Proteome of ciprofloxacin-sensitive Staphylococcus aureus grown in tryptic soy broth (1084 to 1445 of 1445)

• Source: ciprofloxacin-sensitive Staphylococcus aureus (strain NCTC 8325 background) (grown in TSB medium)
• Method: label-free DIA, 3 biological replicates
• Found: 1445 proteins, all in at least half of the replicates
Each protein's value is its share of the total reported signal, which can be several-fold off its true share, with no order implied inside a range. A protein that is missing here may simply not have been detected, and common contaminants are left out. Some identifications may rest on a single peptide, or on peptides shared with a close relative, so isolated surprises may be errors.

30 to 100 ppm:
gene	protein name
acyP	Acylphosphatase
addA	ATP-dependent helicase/nuclease subunit A
addB	ATP-dependent helicase/deoxyribonuclease subunit B
ald2	Alanine dehydrogenase 2
arcA	Arginine deiminase
argF	Ornithine carbamoyltransferase
arlR	Response regulator ArlR
arlS	Signal transduction histidine-protein kinase ArlS
aroE	Shikimate dehydrogenase (NADP(+))
aroK	Shikimate kinase
azoR	FMN-dependent NADH:quinone oxidoreductase
birA	Bifunctional ligase/repressor BirA
cinA	Putative competence-damage inducible protein
coaW	Type II pantothenate kinase
copA	Copper-exporting P-type ATPase
corA	Magnesium transport protein CorA
ctaB	Protoheme IX farnesyltransferase
dacA	Diadenylate cyclase
divIB	Cell division protein DivIB
dnaB	Replicative helicase loading/DNA remodeling protein DnaB
dnaE	DNA polymerase III subunit alpha
dnaG	DNA primase
ebh	Extracellular matrix-binding protein ebh
ecfA2	Energy-coupling factor transporter ATP-binding protein EcfA2
ecfT	Energy-coupling factor transporter transmembrane protein EcfT
esaA	Type VII secretion system accessory factor EsaA
essB	Type VII secretion system protein EssB
fur	Ferric uptake regulation protein
glcT	Protein GlcT
gtfA	UDP-N-acetylglucosamine--peptide N-acetylglucosaminyltransferase GtfA subunit
gtfB	UDP-N-acetylglucosamine--peptide N-acetylglucosaminyltransferase stabilizing protein GtfB
hflX	GTPase HflX
hlgC	Gamma-hemolysin component C
hptR	Transcriptional regulatory protein HptR
hrcA	Heat-inducible transcription repressor HrcA
hutG	Formimidoylglutamase
hutI	Imidazolonepropionase
icaR	Biofilm operon icaADBC HTH-type negative transcriptional regulator IcaR
lacG	6-phospho-beta-galactosidase
lipL	Octanoyl-[GcvH]:protein N-octanoyltransferase
menC	o-succinylbenzoate synthase
menE	2-succinylbenzoate--CoA ligase
metE	5-methyltetrahydropteroyltriglutamate--homocysteine methyltransferase
mnhA2	Putative antiporter subunit mnhA2
mnhG1	Na(+)/H(+) antiporter subunit G1
mnmM	tRNA (mnm(5)s(2)U34)-methyltransferase
mntH	Divalent metal cation transporter MntH
moaC	Cyclic pyranopterin monophosphate synthase
mobA	Probable molybdenum cofactor guanylyltransferase
mraZ	Transcriptional regulator MraZ
mutL	DNA mismatch repair protein MutL
nadD	Probable nicotinate-nucleotide adenylyltransferase
nanE	Putative N-acetylmannosamine-6-phosphate 2-epimerase
nrdI	Protein NrdI
odhA	2-oxoglutarate dehydrogenase E1 component
odhB	Dihydrolipoyllysine-residue succinyltransferase component of 2-oxoglutarate dehydrogenase complex
panD	Aspartate 1-decarboxylase
pcp	Pyrrolidone-carboxylate peptidase
priA	Replication restart protein PriA
purC	Phosphoribosylaminoimidazole-succinocarboxamide synthase
purF	Amidophosphoribosyltransferase
purK	N5-carboxyaminoimidazole ribonucleotide synthase
purM	Phosphoribosylformylglycinamidine cyclo-ligase
purN	Phosphoribosylglycinamide formyltransferase
purS	Phosphoribosylformylglycinamidine synthase subunit PurS
putP	Sodium/proline symporter
queC	7-cyano-7-deazaguanine synthase
queE	7-carboxy-7-deazaguanine synthase
queH	Epoxyqueuosine reductase QueH
recD2	ATP-dependent RecD2 DNA helicase
recO	DNA repair protein RecO
recX	Regulatory protein RecX
rimM	Ribosome maturation factor RimM
rnhC	Ribonuclease HIII
rnmV	Ribonuclease M5
rpe	Ribulose-phosphate 3-epimerase
rsgA	Small ribosomal subunit biogenesis GTPase RsgA
rsmG	Ribosomal RNA small subunit methyltransferase G
SAOUHSC_00022	Regulatory protein YycH domain-containing protein
SAOUHSC_00025	Gram-positive cocci surface proteins LPxTG domain-containing protein
SAOUHSC_00060	PhoU domain-containing protein
SAOUHSC_00081	HpcH/HpaI aldolase/citrate lyase domain-containing protein
SAOUHSC_00096	Transcriptional regulator, GntR family, putative
SAOUHSC_00113	Aldehyde-alcohol dehydrogenase
SAOUHSC_00146	DUF1440 domain-containing protein
SAOUHSC_00151	Branched-chain amino acid transport system carrier protein
SAOUHSC_00167	Peptide ABC transporter, ATP-binding protein, putative
SAOUHSC_00202	DUF488 domain-containing protein
SAOUHSC_00211	Inosine/uridine-preferring nucleoside hydrolase domain-containing protein
SAOUHSC_00236	6-phospho-beta-glucosidase, putative
SAOUHSC_00237	Methyltransferase domain-containing protein
SAOUHSC_00247	Choloylglycine hydrolase/NAAA C-terminal domain-containing protein
SAOUHSC_00287	Putative hemin import ATP-binding protein HrtA
SAOUHSC_00302	NADH:flavin oxidoreductase/NADH oxidase N-terminal domain-containing protein
SAOUHSC_00304	Luciferase-like domain-containing protein
SAOUHSC_00314	HTH marR-type domain-containing protein
SAOUHSC_00319	Luciferase-like domain-containing protein
SAOUHSC_00326	Deferrochelatase
SAOUHSC_00342	Chromosome partioning protein, ParB family, putative
SAOUHSC_00370	Uncharacterized protein
SAOUHSC_00417	Serine aminopeptidase S33 domain-containing protein
SAOUHSC_00441	N-acetyltransferase domain-containing protein
SAOUHSC_00454	DNA polymerase III subunit delta'
SAOUHSC_00465	Veg protein
SAOUHSC_00482	Septum formation initiator family protein
SAOUHSC_00547	Glycosyl transferase family 1 domain-containing protein
SAOUHSC_00548	Glycosyl transferase family 1 domain-containing protein
SAOUHSC_00555	Hydrolase, haloacid dehalogenase-like
SAOUHSC_00556	Putative proline/betaine transporter
SAOUHSC_00572	Threonine/serine exporter-like N-terminal domain-containing protein
SAOUHSC_00610	DUF1934 family protein
SAOUHSC_00615	Haloacid dehalogenase-like hydrolase, putative
SAOUHSC_00633	Cation/H+ exchanger transmembrane domain-containing protein
SAOUHSC_00638	Manganese transport regulator
SAOUHSC_00646	Penicillin-binding protein 4, putative
SAOUHSC_00654	Probable heme-iron transport system permease protein IsdF
SAOUHSC_00656	phosphoenolpyruvate--glycerone phosphotransferase
SAOUHSC_00659	Uncharacterized protein
SAOUHSC_00667	Putative hemin import ATP-binding protein HrtA
SAOUHSC_00693	Amino acid ABC transporter ATP-binding/permease protein
SAOUHSC_00713	Glycosyltransferase 2-like domain-containing protein
SAOUHSC_00723	Chorismate-utilising enzyme C-terminal domain-containing protein
SAOUHSC_00730	DNA helicase RecQ
SAOUHSC_00759	Threonine/serine exporter-like N-terminal domain-containing protein
SAOUHSC_00760	Uncharacterized membrane protein SAOUHSC_00760
SAOUHSC_00779	UvrABC system protein B
SAOUHSC_00784	Tetratricopeptide repeat protein
SAOUHSC_00811	N-acetyltransferase domain-containing protein
SAOUHSC_00830	N-acetyltransferase domain-containing protein
SAOUHSC_00874	Disulfide oxidoreductase
SAOUHSC_00881	Thioesterase domain-containing protein
SAOUHSC_00940	CYTH domain-containing protein
SAOUHSC_00945	Magnesium transporter MgtE
SAOUHSC_00946	RCK C-terminal domain-containing protein
SAOUHSC_00957	TerC family protein
SAOUHSC_00958	Serine protease HtrA-like
SAOUHSC_00982	isochorismate synthase
SAOUHSC_00991	Acyltransferase 3 domain-containing protein
SAOUHSC_00992	Transcriptional regulator, MarR family, putative
SAOUHSC_00996	Uncharacterized protein SAOUHSC_00996
SAOUHSC_01034	TrkA family potassium uptake protein
SAOUHSC_01049	Spermidine/putrescine ABC transporter, spermidine/putrescine-binding protein, putative
SAOUHSC_01051	DUF4064 domain-containing protein
SAOUHSC_01060	DUF2197 domain-containing protein
SAOUHSC_01069	SCP-like extracellular protein
SAOUHSC_01070	YlbF family regulator
SAOUHSC_01072	UPF0298 protein SAOUHSC_01072
SAOUHSC_01073	DUF7147 domain-containing protein
SAOUHSC_01108	Phosphoesterase
SAOUHSC_01137	Noncanonical pyrimidine nucleotidase, YjjG family
SAOUHSC_01152	Purine nucleoside phosphorylase
SAOUHSC_01156	RNA-binding S4 domain-containing protein
SAOUHSC_01174	PhnB-like domain-containing protein
SAOUHSC_01180	Lipoprotein
SAOUHSC_01186	protein-serine/threonine phosphatase
SAOUHSC_01190	Thiamine diphosphokinase
SAOUHSC_01206	UPF0122 protein SAOUHSC_01206
SAOUHSC_01254	HTH gntR-type domain-containing protein
SAOUHSC_01258	DUF3388 domain-containing protein
SAOUHSC_01264	Uncharacterized protein
SAOUHSC_01268	Thiamine-binding protein domain-containing protein
SAOUHSC_01316	Thermonuclease
SAOUHSC_01332	CAP domain-containing protein
SAOUHSC_01376	SWIM-type domain-containing protein
SAOUHSC_01407	5-bromo-4-chloroindolyl phosphate hydrolase
SAOUHSC_01411	Putative branched-chain amino acid carrier protein SAOUHSC_01411
SAOUHSC_01412	VWFA domain-containing protein
SAOUHSC_01456	PepSY domain-containing protein
SAOUHSC_01470	Uncharacterized protein
SAOUHSC_01474	CCA tRNA nucleotidyltransferase
SAOUHSC_01488	Heptaprenyl pyrophosphate synthase subunit A
SAOUHSC_01594	NADP-dependent oxidoreductase domain-containing protein
SAOUHSC_01601	Alpha-amylase
SAOUHSC_01609	Putative aromatic acid exporter C-terminal domain-containing protein
SAOUHSC_01648	Uncharacterized protein
SAOUHSC_01650	5-formyltetrahydrofolate cyclo-ligase
SAOUHSC_01657	ABC transporter, putative
SAOUHSC_01680	Ribosomal RNA small subunit methyltransferase E
SAOUHSC_01686	Heme chaperone HemW
SAOUHSC_01729	Uncharacterized protein
SAOUHSC_01744	Single-stranded-DNA-specific exonuclease RecJ
SAOUHSC_01768	DNA-3-methyladenine glycosylase I
SAOUHSC_01781	Uncharacterized protein
SAOUHSC_01796	Formamidopyrimidine-DNA glycosylase
SAOUHSC_01800	Two-component response regulator, putative
SAOUHSC_01825	Aminotransferase class V domain-containing protein
SAOUHSC_01832	Aminotransferase class V domain-containing protein
SAOUHSC_01833	D-3-phosphoglycerate dehydrogenase
SAOUHSC_01835	HAD family hydrolase
SAOUHSC_01870	Pseudouridine synthase
SAOUHSC_01888	Riboflavin synthase
SAOUHSC_01899	Staphylococcal protein
SAOUHSC_01914	Putative membrane protein insertion efficiency factor
SAOUHSC_01919	DUF4352 domain-containing protein
SAOUHSC_01958	Serine hydrolase family protein
SAOUHSC_01978	UPF0754 membrane protein SAOUHSC_01978
SAOUHSC_01990	Amino acid ABC transporter, ATP-binding protein, putative
SAOUHSC_01991	ABC transporter, permease protein, putative
SAOUHSC_02001	Aromatic acid exporter family protein
SAOUHSC_02003	Putative multidrug export ATP-binding/permease protein SAOUHSC_02003
SAOUHSC_02004	Nucleoside triphosphate/diphosphate phosphatase
SAOUHSC_02009	ABC transporter domain-containing protein
SAOUHSC_02010	Uncharacterized protein
SAOUHSC_02093	UPF0435 protein SAOUHSC_02093
SAOUHSC_02099	Sensor protein VraS
SAOUHSC_02129	Staphostatin A domain-containing protein
SAOUHSC_02130	NETI motif-containing protein
SAOUHSC_02146	Peptidase C45 hydrolase domain-containing protein
SAOUHSC_02148	DUF1700 domain-containing protein
SAOUHSC_02217	Phi ETA orf 22-like protein
SAOUHSC_02244	Probable succinyl-diaminopimelate desuccinylase
SAOUHSC_02265	Accessory gene regulator protein A
SAOUHSC_02335	YwpF protein
SAOUHSC_02352	UDP-N-acetylglucosamine 2-epimerase (non-hydrolyzing)
SAOUHSC_02385	Mannose-6-phosphate isomerase
SAOUHSC_02402	Mannitol-specific phosphotransferase enzyme IIA component
SAOUHSC_02409	Arginase
SAOUHSC_02427	Uncharacterized protein
SAOUHSC_02428	Uncharacterized protein
SAOUHSC_02433	Alanine racemase N-terminal domain-containing protein
SAOUHSC_02445	Zinc-type alcohol dehydrogenase-like protein
SAOUHSC_02464	lysostaphin
SAOUHSC_02465	Uncharacterized hydrolase SAOUHSC_02465
SAOUHSC_02516	NCS2 family permease
SAOUHSC_02541	Molybdopterin-guanine dinucleotide biosynthesis protein MobB
SAOUHSC_02553	Inosine/uridine-preferring nucleoside hydrolase domain-containing protein
SAOUHSC_02581	DUF1641 domain-containing protein
SAOUHSC_02582	Putative formate dehydrogenase SAOUHSC_02582
SAOUHSC_02594	HAD family hydrolase
SAOUHSC_02618	ABC-2 type transporter transmembrane domain-containing protein
SAOUHSC_02628	Uncharacterized protein
SAOUHSC_02631	HTH tetR-type domain-containing protein
SAOUHSC_02651	N-acetyltransferase domain-containing protein
SAOUHSC_02654	Ferredoxin--NADP reductase
SAOUHSC_02660	Magnesium transporter CorA family protein
SAOUHSC_02662	PTS system sucrose-specific IIBC component
SAOUHSC_02664	Transcriptional regulator, putative
SAOUHSC_02680	Nitrate reductase, beta subunit
SAOUHSC_02681	nitrate reductase (quinone)
SAOUHSC_02684	Assimilatory nitrite reductase [NAD(P)H], large subunit, putative
SAOUHSC_02713	Aminotransferase class I/classII large domain-containing protein
SAOUHSC_02742	Amino acid transporter, putative
SAOUHSC_02751	Carboxylic ester hydrolase
SAOUHSC_02760	Glutamate synthase alpha subunit, putative
SAOUHSC_02774	Carboxymuconolactone decarboxylase-like domain-containing protein
SAOUHSC_02814	Integral membrane protein
SAOUHSC_02827	Uncharacterized protein
SAOUHSC_02852	HTH lysR-type domain-containing protein
SAOUHSC_02867	HTH tetR-type domain-containing protein
SAOUHSC_02891	HTH tetR-type domain-containing protein
SAOUHSC_02895	NmrA-like domain-containing protein
SAOUHSC_02910	Uncharacterized protein
SAOUHSC_02933	Betaine-aldehyde dehydrogenase
SAOUHSC_02935	HTH-type transcriptional regulator
SAOUHSC_02955	histidine kinase
SAOUHSC_02976	Mannose-6-phosphate isomerase
SAOUHSC_02979	N-acetylmuramoyl-L-alanine amidase domain-containing protein SAOUHSC_02979
SAOUHSC_03049	ParB-like N-terminal domain-containing protein
sbcC	Nuclease SbcCD subunit C
smc	Chromosome partition protein Smc
sraP	Serine-rich adhesin for platelets
srrB	Sensor protein SrrB
tarJ'	Ribulose-5-phosphate reductase 2
tcaA	Membrane-associated protein TcaA
ugtP	Processive diacylglycerol beta-glucosyltransferase
uppP	Undecaprenyl-diphosphatase
ureC	Urease subunit alpha
ureF	Urease accessory protein UreF
ureG	Urease accessory protein UreG
walK	Sensor protein kinase WalK
xerC	Tyrosine recombinase XerC
xseA	Exodeoxyribonuclease 7 large subunit

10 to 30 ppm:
symbol	name
argH	Argininosuccinate lyase
asp1	Accessory Sec system protein Asp1
betA	Oxygen-dependent choline dehydrogenase
crtP	4,4'-diaponeurosporene oxygenase
hlb	Phospholipase C
hssR	Heme response regulator HssR
hssS	Heme sensor protein HssS
ilvA	L-threonine dehydratase biosynthetic IlvA
isdH	Iron-regulated surface determinant protein H
lytH	Probable cell wall amidase LytH
nikA	Nickel-binding protein NikA
nreB	Oxygen sensor histidine kinase NreB
pxpA	5-oxoprolinase subunit A
qoxC	Probable quinol oxidase subunit 3
rbsD	D-ribose pyranase
recF	DNA replication and repair protein RecF
rnpA	Ribonuclease P protein component
SAOUHSC_00024	Metallo-beta-lactamase domain-containing protein
SAOUHSC_00061	Oleate hydratase
SAOUHSC_00105	Phosphonate ABC transporter, substrate-binding protein, putative
SAOUHSC_00129	UDP-N-acetylglucosamine 2-epimerase (non-hydrolyzing)
SAOUHSC_00186	Lipoprotein, putative
SAOUHSC_00190	GP-PDE domain-containing protein
SAOUHSC_00277	TIGR01741 family protein
SAOUHSC_00285	Putative hemin transport system permease protein HrtB
SAOUHSC_00325	Efem/EfeO family lipoprotein
SAOUHSC_00363	Uncharacterized protein
SAOUHSC_00410	CobW C-terminal domain-containing protein
SAOUHSC_00558	Putative acetyl-CoA C-acetyltransferase VraB
SAOUHSC_00619	AB hydrolase-1 domain-containing protein
SAOUHSC_00681	Major facilitator superfamily protein superfamily
SAOUHSC_00699	Deoxyribodipyrimidine photolyase, putative
SAOUHSC_00855	Probable nitronate monooxygenase
SAOUHSC_01045	HTH cro/C1-type domain-containing protein
SAOUHSC_01319	Aspartokinase
SAOUHSC_01366	Anthranilate synthase component 1
SAOUHSC_01463	UPF0398 protein SAOUHSC_01463
SAOUHSC_01670	Cytidine deaminase
SAOUHSC_01694	Methyltransferase domain-containing protein
SAOUHSC_01773	Uroporphyrinogen-III synthase
SAOUHSC_01981	histidine kinase
SAOUHSC_02008	Teichoic acid translocation permease protein TagG
SAOUHSC_02014	Cytosolic protein
SAOUHSC_02090	Conserved hypothetical phage protein
SAOUHSC_02272	Uncharacterized protein
SAOUHSC_02276	MutS domain V protein
SAOUHSC_02278	[Ribosomal protein bS18]-alanine N-acetyltransferase
SAOUHSC_02324	HD domain-containing protein
SAOUHSC_02355	UPF0340 protein SAOUHSC_02355
SAOUHSC_02357	Threonylcarbamoyl-AMP synthase
SAOUHSC_02367	DUF2529 domain-containing protein
SAOUHSC_02389	Cation efflux family protein, putative
SAOUHSC_02425	UPF0457 protein SAOUHSC_02425
SAOUHSC_02531	Major facilitator superfamily (MFS) profile domain-containing protein
SAOUHSC_02589	MurR/RpiR family transcriptional regulator
SAOUHSC_02622	Sodium/glutamate symporter
SAOUHSC_02626	Uncharacterized protein
SAOUHSC_02638	DUF218 domain-containing protein
SAOUHSC_02677	GAF domain-containing protein
SAOUHSC_02700	Major facilitator superfamily (MFS) profile domain-containing protein
SAOUHSC_02744	Quaternary amine transport ATP-binding protein
SAOUHSC_02753	Membrane protein, putative
SAOUHSC_02761	CPBP family intramembrane metalloprotease
SAOUHSC_02812	DUF2188 domain-containing protein
SAOUHSC_02908	Probable ketoamine kinase SAOUHSC_02908
SAOUHSC_02942	Anaerobic ribonucleoside-triphosphate reductase, putative
tarB	Teichoic acid glycerol-phosphate primase
tenA	Aminopyrimidine aminohydrolase
thiE	Thiamine-phosphate synthase
thiM	Hydroxyethylthiazole kinase
tilS	tRNA(Ile)-lysidine synthase
ureA	Urease subunit gamma
ureD	Urease accessory protein UreD
ureE	Urease accessory protein UreE

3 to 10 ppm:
gene	description
essC	Type VII secretion system protein EssC
hptS	Sensor protein kinase HptS
hutH	Histidine ammonia-lyase
SAOUHSC_00056	HTH araC/xylS-type domain-containing protein
SAOUHSC_00565	YwdI family protein
SAOUHSC_00599	DUF443 domain-containing protein
SAOUHSC_01761	DUF4930 family protein
SAOUHSC_02682	uroporphyrinogen-III C-methyltransferase
SAOUHSC_02695	DUF4467 domain-containing protein
SAOUHSC_02809	Gluconate operon transcriptional repressor, putative
SAOUHSC_02839	L-serine dehydratase
SAOUHSC_03016	NodB homology domain-containing protein
tadA	tRNA-specific adenosine deaminase

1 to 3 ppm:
gene	protein name
phnC	Phosphonates import ATP-binding protein PhnC
SAOUHSC_02185	Phi PVL orf 13-like protein

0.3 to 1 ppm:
gene	description
SAOUHSC_02768	Staphylopine dehydrogenase CntM